# Proteome changes in human SK-N-BE2 neuroblastoma cells 30 hours after varicella-zoster virus infection (rows 1–140 of 281)

Human SK-N-BE2 neuroblastoma cells were infected with the Oka strain of varicella-zoster virus (VZV) for 30 hours and compared with uninfected cells. Infection was by co-culture with infected MeWo cells across a porous transwell membrane. SK-N-BE2 cells carry an amplified MYCN oncogene and express sympathetic neuron transcription factors such as PHOX2B and HAND2.

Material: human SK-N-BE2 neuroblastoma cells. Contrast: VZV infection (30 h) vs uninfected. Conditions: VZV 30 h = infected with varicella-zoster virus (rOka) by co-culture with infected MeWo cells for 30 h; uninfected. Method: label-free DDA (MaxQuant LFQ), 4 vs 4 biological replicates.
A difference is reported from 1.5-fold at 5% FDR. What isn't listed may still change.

Of 5501 proteins compared, 197 were higher and 84 lower in “VZV 30 h” than in “uninfected”.

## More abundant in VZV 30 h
{"Gene": "ORF62", "Protein id": "Q8AZM1", "Name": "Major viral transcription factor ICP4 homolog", "Organism": "Varicella-zoster virus", "Fold": "2800×", "Same direction in": "4/4"}
{"Gene": "ORF9", "Protein id": "Q4JQW6", "Name": "Tegument protein VP22", "Organism": "Varicella-zoster virus", "Fold": "970×", "Same direction in": "4/4"}
{"Gene": "ORF63", "Protein id": "Q77NN7", "Name": "Transcriptional regulator ICP22 homolog", "Organism": "Varicella-zoster virus", "Fold": "900×", "Same direction in": "4/4"}
{"Gene": "ORF40", "Protein id": "Q4JQT5", "Name": "ORF40", "Organism": "Varicella-zoster virus", "Fold": "370×", "Same direction in": "4/4"}
{"Gene": "gB", "Protein id": "Q4JR05", "Name": "Envelope glycoprotein B", "Organism": "Varicella-zoster virus", "Fold": "150×", "Same direction in": "4/4"}
{"Gene": "ORF20", "Protein id": "Q4JQV5", "Name": "ORF20", "Organism": "Varicella-zoster virus", "Fold": "120×", "Same direction in": "4/4"}
{"Gene": "ORF48", "Protein id": "Q4JQS7", "Name": "Alkaline nuclease", "Organism": "Varicella-zoster virus", "Fold": "100×", "Same direction in": "4/4"}
{"Gene": "TK", "Protein id": "P0C0E6", "Name": "Thymidine kinase", "Organism": "Varicella-zoster virus", "Fold": "98×", "Same direction in": "4/4"}
{"Gene": "gH", "Protein id": "Q775J3", "Name": "Envelope glycoprotein H", "Organism": "Varicella-zoster virus", "Fold": "80×", "Same direction in": "4/4"}
{"Gene": "ORF47", "Protein id": "Q6YP73", "Name": "Serine/threonine-protein kinase UL13 homolog", "Organism": "Varicella-zoster virus", "Fold": "72×", "Same direction in": "4/4"}
{"Gene": "ORF11", "Protein id": "Q4JQW4", "Name": "Tegument protein UL47 homolog", "Organism": "Varicella-zoster virus", "Fold": "55×", "Same direction in": "4/4"}
{"Gene": "gE", "Protein id": "Q9J3M8", "Name": "Envelope glycoprotein E", "Organism": "Varicella-zoster virus", "Fold": "50×", "Same direction in": "4/4"}
{"Gene": "RIR1", "Protein id": "Q4JQV6", "Name": "Ribonucleoside-diphosphate reductase large subunit", "Organism": "Varicella-zoster virus", "Fold": "50×", "Same direction in": "4/4"}
{"Gene": "ORF10", "Protein id": "Q4JQW5", "Name": "Tegument protein VP16 homolog", "Organism": "Varicella-zoster virus", "Fold": "34×", "Same direction in": "4/4"}
{"Gene": "DBP", "Protein id": "Q4JQU6", "Name": "Major DNA-binding protein", "Organism": "Varicella-zoster virus", "Fold": "28×", "Same direction in": "4/4"}
{"Gene": "ORF66", "Protein id": "Q77NN5", "Name": "non-specific serine/threonine protein kinase", "Organism": "Varicella-zoster virus", "Fold": "20×", "Same direction in": "4/4"}
{"Gene": "ORF22", "Protein id": "Q4JQX9", "Name": "Large tegument protein deneddylase", "Organism": "Varicella-zoster virus", "Fold": "18×", "Same direction in": "4/4"}
{"Gene": "ORF69", "Protein id": "Q4JR15", "Name": "Virion protein US10 homolog", "Organism": "Varicella-zoster virus", "Fold": "15×", "Same direction in": "4/4"}
{"Gene": "ORF33", "Protein id": "Q4JQU2", "Name": "Capsid scaffolding protein", "Organism": "Varicella-zoster virus", "Fold": "12×", "Same direction in": "4/4"}
{"Gene": "ORF21", "Protein id": "Q4JQV4", "Name": "ORF21", "Organism": "Varicella-zoster virus", "Fold": "9.6×", "Same direction in": "4/4"}
{"Gene": "ATP5F1D", "Protein id": "P30049", "Name": "ATP synthase F(1) complex subunit delta, mitochondrial", "Organism": "Homo sapiens", "Fold": "9.1×", "Same direction in": "4/4"}
{"Gene": "ORF16", "Protein id": "Q4JQV9", "Name": "DNA polymerase processivity factor", "Organism": "Varicella-zoster virus", "Fold": "7.4×", "Same direction in": "4/4"}
{"Gene": "PCLAF", "Protein id": "Q15004", "Name": "PCNA-associated factor", "Organism": "Homo sapiens", "Fold": "5.5×", "Same direction in": "4/4"}
{"Gene": "HMGCR", "Protein id": "P04035", "Name": "3-hydroxy-3-methylglutaryl-coenzyme A reductase", "Organism": "Homo sapiens", "Fold": "4.4×", "Same direction in": "4/4"}
{"Gene": "ZNF593", "Protein id": "O00488", "Name": "Zinc finger protein 593", "Organism": "Homo sapiens", "Fold": "3.7×", "Same direction in": "4/4"}
{"Gene": "RRM2", "Protein id": "P31350", "Name": "Ribonucleoside-diphosphate reductase subunit M2", "Organism": "Homo sapiens", "Fold": "3.4×", "Same direction in": "4/4"}
{"Gene": "CCDC138", "Protein id": "Q96M89", "Name": "Coiled-coil domain-containing protein 138", "Organism": "Homo sapiens", "Fold": "3.2×", "Same direction in": "2/2"}
{"Gene": "ORF28", "Protein id": "Q4JQU7", "Name": "DNA polymerase catalytic subunit", "Organism": "Varicella-zoster virus", "Fold": "3.1×", "Same direction in": "4/4"}
{"Gene": "CKAP2", "Protein id": "Q8WWK9", "Name": "Cytoskeleton-associated protein 2", "Organism": "Homo sapiens", "Fold": "3.1×", "Same direction in": "4/4"}
{"Gene": "KIF18B", "Protein id": "Q86Y91", "Name": "Kinesin-like protein KIF18B", "Organism": "Homo sapiens", "Fold": "3×", "Same direction in": "4/4"}
{"Gene": "CDC20", "Protein id": "Q12834", "Name": "Cell division cycle protein 20 homolog", "Organism": "Homo sapiens", "Fold": "2.7×", "Same direction in": "4/4"}
{"Gene": "RBIS", "Protein id": "Q8N0T1", "Name": "Ribosomal biogenesis factor", "Organism": "Homo sapiens", "Fold": "2.5×", "Same direction in": "4/4"}
{"Gene": "KLF16", "Protein id": "Q9BXK1", "Name": "Krueppel-like factor 16", "Organism": "Homo sapiens", "Fold": "2.5×", "Same direction in": "4/4"}
{"Gene": "DLGAP5", "Protein id": "Q15398", "Name": "Disks large-associated protein 5", "Organism": "Homo sapiens", "Fold": "2.4×", "Same direction in": "4/4"}
{"Gene": "BGN", "Protein id": "P21810", "Name": "Biglycan", "Organism": "Homo sapiens", "Fold": "2.4×", "Same direction in": "4/4"}
{"Gene": "TACC3", "Protein id": "Q9Y6A5", "Name": "Transforming acidic coiled-coil-containing protein 3", "Organism": "Homo sapiens", "Fold": "2.3×", "Same direction in": "4/4"}
{"Gene": "VGF", "Protein id": "O15240", "Name": "Neurosecretory protein VGF", "Organism": "Homo sapiens", "Fold": "2.3×", "Same direction in": "4/4"}
{"Gene": "RBM3", "Protein id": "P98179", "Name": "RNA-binding protein 3", "Organism": "Homo sapiens", "Fold": "2.3×", "Same direction in": "4/4"}
{"Gene": "GTSE1", "Protein id": "Q9NYZ3", "Name": "G2 and S phase-expressed protein 1", "Organism": "Homo sapiens", "Fold": "2.3×", "Same direction in": "4/4"}
{"Gene": "GABARAP/GABARAPL1", "Protein id": "O95166", "Name": "Gamma-aminobutyric acid receptor-associated protein", "Organism": "Homo sapiens", "Fold": "2.3×", "Same direction in": "4/4"}
{"Gene": "SQSTM1", "Protein id": "Q13501", "Name": "Sequestosome-1", "Organism": "Homo sapiens", "Fold": "2.3×", "Same direction in": "4/4"}
{"Gene": "MRFAP1", "Protein id": "Q9Y605", "Name": "MORF4 family-associated protein 1", "Organism": "Homo sapiens", "Fold": "2.2×", "Same direction in": "3/3"}
{"Gene": "LTV1", "Protein id": "Q96GA3", "Name": "Protein LTV1 homolog", "Organism": "Homo sapiens", "Fold": "2.2×", "Same direction in": "4/4"}
{"Gene": "PCOLCE", "Protein id": "Q15113", "Name": "Procollagen C-endopeptidase enhancer 1", "Organism": "Homo sapiens", "Fold": "2.2×", "Same direction in": "4/4"}
{"Gene": "PRR11", "Protein id": "Q96HE9", "Name": "Proline-rich protein 11", "Organism": "Homo sapiens", "Fold": "2.2×", "Same direction in": "4/4"}

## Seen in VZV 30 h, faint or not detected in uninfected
{"Gene": "ORF41", "Accession": "Q4JQT4", "Name": "ORF41", "Matched species": "Varicella-zoster virus", "Replicates detected": "4/4"}
{"Gene": "gI", "Accession": "Q77NN4", "Name": "Envelope glycoprotein I", "Matched species": "Varicella-zoster virus", "Replicates detected": "4/4"}
{"Gene": "ORF59", "Accession": "Q9J3N2", "Name": "Uracil-DNA glycosylase", "Matched species": "Varicella-zoster virus", "Replicates detected": "4/4"}
{"Gene": "ORF24", "Accession": "Q4JQV1", "Name": "ORF24", "Matched species": "Varicella-zoster virus", "Replicates detected": "4/4"}
{"Gene": "ORF23", "Accession": "Q4JQV2", "Name": "Small capsomere-interacting protein", "Matched species": "Varicella-zoster virus", "Replicates detected": "4/4"}
{"Gene": "gM", "Accession": "Q77NP2", "Name": "Envelope glycoprotein M", "Matched species": "Varicella-zoster virus", "Replicates detected": "4/4"}
{"Gene": "ORF3", "Accession": "Q4JQX2", "Name": "Tegument protein UL55 homolog", "Matched species": "Varicella-zoster virus", "Replicates detected": "4/4"}
{"Gene": "ORF7", "Accession": "Q4JQW8", "Name": "Tegument protein UL51 homolog", "Matched species": "Varicella-zoster virus", "Replicates detected": "4/4"}
{"Gene": "ORF53", "Accession": "Q77NP1", "Name": "ORF53", "Matched species": "Varicella-zoster virus", "Replicates detected": "4/4"}
{"Gene": "ORF57", "Accession": "Q77NN9", "Name": "Uncharacterized protein 57", "Matched species": "Varicella-zoster virus", "Replicates detected": "4/4"}
{"Gene": "gL", "Accession": "Q9J3N1", "Name": "Envelope glycoprotein L", "Matched species": "Varicella-zoster virus", "Replicates detected": "4/4"}
{"Gene": "ORF32", "Accession": "Q4JQU3", "Name": "Phosphoprotein 32", "Matched species": "Varicella-zoster virus", "Replicates detected": "4/4"}
{"Gene": "ORF25", "Accession": "Q4JQV0", "Name": "ORF25", "Matched species": "Varicella-zoster virus", "Replicates detected": "4/4"}
{"Gene": "ORF35", "Accession": "Q4JQU0", "Name": "Protein UL24 homolog", "Matched species": "Varicella-zoster virus", "Replicates detected": "4/4"}
{"Gene": "FDX2", "Accession": "Q6P4F2", "Name": "Ferredoxin-2, mitochondrial", "Matched species": "Homo sapiens", "Replicates detected": "4/4"}
{"Gene": "NFYA", "Accession": "P23511", "Name": "Nuclear transcription factor Y subunit alpha", "Matched species": "Homo sapiens", "Replicates detected": "4/4"}
{"Gene": "AURKA", "Accession": "O14965", "Name": "Aurora kinase A", "Matched species": "Homo sapiens", "Replicates detected": "4/4"}
{"Gene": "ORF45", "Accession": "Q4JQT0", "Name": "ORF45", "Matched species": "Varicella-zoster virus", "Replicates detected": "4/4"}
{"Gene": "BUB1", "Accession": "O43683", "Name": "Mitotic checkpoint serine/threonine-protein kinase BUB1", "Matched species": "Homo sapiens", "Replicates detected": "4/4"}
{"Gene": "EMC6", "Accession": "Q9BV81", "Name": "ER membrane protein complex subunit 6", "Matched species": "Homo sapiens", "Replicates detected": "4/4"}
{"Gene": "FSAF1", "Accession": "Q8NDD1", "Name": "40S small subunit processome assembly factor 1", "Matched species": "Homo sapiens", "Replicates detected": "4/4"}
{"Gene": "PEX3", "Accession": "P56589", "Name": "Peroxisomal biogenesis factor 3", "Matched species": "Homo sapiens", "Replicates detected": "4/4"}
{"Gene": "ORF65", "Accession": "Q77NN6", "Name": "Envelope protein US9", "Matched species": "Varicella-zoster virus", "Replicates detected": "4/4"}
{"Gene": "ORF0", "Accession": "Q9E2H5", "Name": "Membrane protein 0", "Matched species": "Varicella-zoster virus", "Replicates detected": "4/4"}
{"Gene": "SGO2", "Accession": "Q562F6", "Name": "Shugoshin 2", "Matched species": "Homo sapiens", "Replicates detected": "4/4"}
{"Gene": "TTL", "Accession": "Q8NG68", "Name": "Tubulin--tyrosine ligase", "Matched species": "Homo sapiens", "Replicates detected": "4/4"}
{"Gene": "LIG4", "Accession": "P49917", "Name": "DNA ligase 4", "Matched species": "Homo sapiens", "Replicates detected": "4/4"}
{"Gene": "FSD1L", "Accession": "Q9BXM9", "Name": "FSD1-like protein", "Matched species": "Homo sapiens", "Replicates detected": "4/4"}
{"Gene": "SMIM20", "Accession": "Q8N5G0", "Name": "Small integral membrane protein 20", "Matched species": "Homo sapiens", "Replicates detected": "4/4"}
{"Gene": "SLC30A1", "Accession": "Q9Y6M5", "Name": "Proton-coupled zinc antiporter SLC30A1", "Matched species": "Homo sapiens", "Replicates detected": "4/4"}
{"Gene": "PVR", "Accession": "P15151", "Name": "Poliovirus receptor", "Matched species": "Homo sapiens", "Replicates detected": "4/4"}
{"Gene": "TDG", "Accession": "Q13569", "Name": "G/T mismatch-specific thymine DNA glycosylase", "Matched species": "Homo sapiens", "Replicates detected": "4/4"}
{"Gene": "CDC6", "Accession": "Q99741", "Name": "Cell division control protein 6 homolog", "Matched species": "Homo sapiens", "Replicates detected": "4/4"}
{"Gene": "RNF168", "Accession": "Q8IYW5", "Name": "E3 ubiquitin-protein ligase RNF168", "Matched species": "Homo sapiens", "Replicates detected": "4/4"}
{"Gene": "SLC19A1", "Accession": "P41440", "Name": "Reduced folate transporter", "Matched species": "Homo sapiens", "Replicates detected": "4/4"}
{"Gene": "ING5", "Accession": "Q8WYH8", "Name": "Inhibitor of growth protein 5", "Matched species": "Homo sapiens", "Replicates detected": "4/4"}
{"Gene": "CGN", "Accession": "Q9P2M7", "Name": "Cingulin", "Matched species": "Homo sapiens", "Replicates detected": "4/4"}

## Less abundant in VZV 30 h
{"Gene": "SERPINE2", "Accession": "P07093", "Protein name": "Glia-derived nexin", "Fold": "4×", "Same direction in": "4/4"}
{"Gene": "IFI16", "Accession": "Q16666", "Protein name": "Gamma-interferon-inducible protein 16", "Fold": "3×", "Same direction in": "4/4"}
{"Gene": "SAAL1", "Accession": "Q96ER3", "Protein name": "Protein SAAL1", "Fold": "2.7×", "Same direction in": "4/4"}
{"Gene": "NDRG1", "Accession": "Q92597", "Protein name": "Protein NDRG1", "Fold": "2.6×", "Same direction in": "2/2"}
{"Gene": "BNIP3L", "Accession": "O60238", "Protein name": "BCL2/adenovirus E1B 19 kDa protein-interacting protein 3-like", "Fold": "2.5×", "Same direction in": "3/3"}
{"Gene": "PDK1", "Accession": "Q15118", "Protein name": "[Pyruvate dehydrogenase (acetyl-transferring)] kinase isozyme 1, mitochondrial", "Fold": "2.2×", "Same direction in": "4/4"}
{"Gene": "ATP2B4", "Accession": "P23634", "Protein name": "Plasma membrane calcium-transporting ATPase 4", "Fold": "2.2×", "Same direction in": "4/4"}
{"Gene": "KDM5B", "Accession": "Q9UGL1", "Protein name": "Lysine-specific demethylase 5B", "Fold": "2.2×", "Same direction in": "2/2"}
{"Gene": "PDCD4", "Accession": "Q53EL6", "Protein name": "Programmed cell death protein 4", "Fold": "2.2×", "Same direction in": "4/4"}
{"Gene": "HDAC9", "Accession": "Q9UKV0", "Protein name": "Histone deacetylase 9", "Fold": "2.1×", "Same direction in": "4/4"}
{"Gene": "ARL6IP6", "Accession": "Q8N6S5", "Protein name": "ADP-ribosylation factor-like protein 6-interacting protein 6", "Fold": "2×", "Same direction in": "4/4"}
{"Gene": "CYBC1", "Accession": "Q9BQA9", "Protein name": "Cytochrome b-245 chaperone 1", "Fold": "2×", "Same direction in": "3/3"}
{"Gene": "PDXK", "Accession": "O00764", "Protein name": "Pyridoxal kinase", "Fold": "2×", "Same direction in": "4/4"}
{"Gene": "INTS15", "Accession": "Q96N11", "Protein name": "Integrator complex subunit 15", "Fold": "1.9×", "Same direction in": "4/4"}
{"Gene": "ATP6V0C", "Accession": "P27449", "Protein name": "V-type proton ATPase 16 kDa proteolipid subunit c", "Fold": "1.9×", "Same direction in": "4/4"}
{"Gene": "MBNL2", "Accession": "Q5VZF2", "Protein name": "Muscleblind-like protein 2", "Fold": "1.9×", "Same direction in": "4/4"}
{"Gene": "TIAM1", "Accession": "Q13009", "Protein name": "Rho guanine nucleotide exchange factor TIAM1", "Fold": "1.9×", "Same direction in": "2/2"}
{"Gene": "ALK", "Accession": "Q9UM73", "Protein name": "ALK tyrosine kinase receptor", "Fold": "1.9×", "Same direction in": "4/4"}
{"Gene": "ASL", "Accession": "P04424", "Protein name": "Argininosuccinate lyase", "Fold": "1.9×", "Same direction in": "4/4"}
{"Gene": "GALK2", "Accession": "Q01415", "Protein name": "N-acetylgalactosamine kinase", "Fold": "1.9×", "Same direction in": "4/4"}
{"Gene": "COMMD8", "Accession": "Q9NX08", "Protein name": "COMM domain-containing protein 8", "Fold": "1.8×", "Same direction in": "4/4"}
{"Gene": "TP53I11", "Accession": "O14683", "Protein name": "Tumor protein p53-inducible protein 11", "Fold": "1.8×", "Same direction in": "3/3"}
{"Gene": "EEF2K", "Accession": "O00418", "Protein name": "Eukaryotic elongation factor 2 kinase", "Fold": "1.8×", "Same direction in": "4/4"}
{"Gene": "SLC2A1", "Accession": "P11166", "Protein name": "Solute carrier family 2, facilitated glucose transporter member 1", "Fold": "1.8×", "Same direction in": "4/4"}
{"Gene": "TMOD1", "Accession": "P28289", "Protein name": "Tropomodulin-1", "Fold": "1.8×", "Same direction in": "4/4"}
{"Gene": "GPR50", "Accession": "Q13585", "Protein name": "Melatonin-related receptor", "Fold": "1.8×", "Same direction in": "4/4"}
{"Gene": "BOLA1", "Accession": "Q9Y3E2", "Protein name": "BolA-like protein 1", "Fold": "1.8×", "Same direction in": "4/4"}
{"Gene": "KDM4B", "Accession": "O94953", "Protein name": "Lysine-specific demethylase 4B", "Fold": "1.8×", "Same direction in": "4/4"}
{"Gene": "HSD17B8", "Accession": "Q92506", "Protein name": "(3R)-3-hydroxyacyl-CoA dehydrogenase", "Fold": "1.8×", "Same direction in": "4/4"}
{"Gene": "COQ8A", "Accession": "Q8NI60", "Protein name": "Atypical kinase COQ8A, mitochondrial", "Fold": "1.7×", "Same direction in": "4/4"}
{"Gene": "CFDP1", "Accession": "Q9UEE9", "Protein name": "Craniofacial development protein 1", "Fold": "1.7×", "Same direction in": "4/4"}
{"Gene": "HIVEP2", "Accession": "P31629", "Protein name": "Transcription factor HIVEP2", "Fold": "1.7×", "Same direction in": "3/3"}
{"Gene": "MSMO1", "Accession": "Q15800", "Protein name": "Methylsterol monooxygenase 1", "Fold": "1.7×", "Same direction in": "4/4"}
{"Gene": "UBE2G1", "Accession": "P62253", "Protein name": "Ubiquitin-conjugating enzyme E2 G1", "Fold": "1.7×", "Same direction in": "4/4"}
{"Gene": "PEA15", "Accession": "Q15121", "Protein name": "Astrocytic phosphoprotein PEA-15", "Fold": "1.7×", "Same direction in": "4/4"}
{"Gene": "FAM162A", "Accession": "Q96A26", "Protein name": "Protein FAM162A", "Fold": "1.7×", "Same direction in": "4/4"}
{"Gene": "AKR1C3", "Accession": "P42330", "Protein name": "Aldo-keto reductase family 1 member C3", "Fold": "1.7×", "Same direction in": "4/4"}
{"Gene": "PTCD2", "Accession": "Q8WV60", "Protein name": "Pentatricopeptide repeat-containing protein 2, mitochondrial", "Fold": "1.7×", "Same direction in": "3/3"}
{"Gene": "MAP7", "Accession": "Q14244", "Protein name": "Ensconsin", "Fold": "1.7×", "Same direction in": "4/4"}
{"Gene": "H3-3A", "Accession": "P84243", "Protein name": "Histone H3.3", "Fold": "1.7×", "Same direction in": "4/4"}
{"Gene": "DNPH1", "Accession": "O43598", "Protein name": "5-hydroxymethyl-dUMP N-hydrolase", "Fold": "1.6×", "Same direction in": "4/4"}
{"Gene": "KANK4", "Accession": "Q5T7N3", "Protein name": "KN motif and ankyrin repeat domain-containing protein 4", "Fold": "1.6×", "Same direction in": "4/4"}
{"Gene": "REEP4", "Accession": "Q9H6H4", "Protein name": "Receptor expression-enhancing protein 4", "Fold": "1.6×", "Same direction in": "4/4"}
{"Gene": "CAMKK2", "Accession": "Q96RR4", "Protein name": "Calcium/calmodulin-dependent protein kinase kinase 2", "Fold": "1.6×", "Same direction in": "4/4"}
{"Gene": "NUDT16", "Accession": "Q96DE0", "Protein name": "U8 snoRNA-decapping enzyme", "Fold": "1.6×", "Same direction in": "4/4"}

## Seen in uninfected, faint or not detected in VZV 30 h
{"Symbol": "ECHDC3", "Protein id": "Q96DC8", "Protein name": "Enoyl-CoA hydratase domain-containing protein 3, mitochondrial", "Replicates detected": "4/4"}
{"Symbol": "SDHD", "Protein id": "O14521", "Protein name": "Succinate dehydrogenase [ubiquinone] cytochrome b small subunit, mitochondrial", "Replicates detected": "4/4"}
{"Symbol": "SS18L1", "Protein id": "O75177", "Protein name": "Calcium-responsive transactivator", "Replicates detected": "4/4"}
{"Symbol": "SLC16A3", "Protein id": "O15427", "Protein name": "Monocarboxylate transporter 4", "Replicates detected": "4/4"}
{"Symbol": "SLC7A6", "Protein id": "Q92536", "Protein name": "Y+L amino acid transporter 2", "Replicates detected": "4/4"}
{"Symbol": "TRPT1", "Protein id": "Q86TN4", "Protein name": "tRNA 2'-phosphotransferase 1", "Replicates detected": "4/4"}
{"Symbol": "DPY19L1", "Protein id": "Q2PZI1", "Protein name": "Protein C-mannosyl-transferase DPY19L1", "Replicates detected": "4/4"}
{"Symbol": "USF2", "Protein id": "Q15853", "Protein name": "Upstream stimulatory factor 2", "Replicates detected": "4/4"}
{"Symbol": "TAOK3", "Protein id": "Q9H2K8", "Protein name": "Serine/threonine-protein kinase TAO3", "Replicates detected": "4/4"}
{"Symbol": "PHOX2B", "Protein id": "Q99453", "Protein name": "Paired mesoderm homeobox protein 2B", "Replicates detected": "4/4"}
{"Symbol": "FCHO2", "Protein id": "Q0JRZ9", "Protein name": "F-BAR domain only protein 2", "Replicates detected": "4/4"}
{"Symbol": "ZNF711", "Protein id": "Q9Y462", "Protein name": "Zinc finger protein 711", "Replicates detected": "4/4"}
{"Symbol": "SH3BP1", "Protein id": "Q9Y3L3", "Protein name": "SH3 domain-binding protein 1", "Replicates detected": "4/4"}

VZV proteins dominate the increases, including the viral DNA polymerase ORF28. Host DNA replication factors such as CDC6, PCLAF and RRM2 are higher, as are the sterol synthesis enzymes HMGCR and FDFT1. Hypoxia-responsive NDRG1, BNIP3L, PDK1 and SLC2A1 are lower, IFI16 drops about threefold, and PHOX2B was not detected in infected cells.